== Zea mays ALDH2B4 submitted name: Aldehyde dehydrogenase family 2 member B4, mitochondrial ==

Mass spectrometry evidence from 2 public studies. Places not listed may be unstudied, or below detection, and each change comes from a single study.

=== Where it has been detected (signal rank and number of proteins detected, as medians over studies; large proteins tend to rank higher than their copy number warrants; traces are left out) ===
* root	no. 2100 of 5200 (1 study)

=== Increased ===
* callus induced from immature embryo (one month) vs immature embryo — callus induced in culture from immature zygotic embryos of maize Tuxpeño VS-535 vs immature zygotic embryos of maize Tuxpeño VS-535 — quantified only in Callus from immature (n=3)
* live vs autoclaved Andropogon inoculum, both under ambient moisture — roots of greenhouse-grown maize plants inoculated with Andropogon virginicus soil rhizobiota — 1.7-fold (n=3)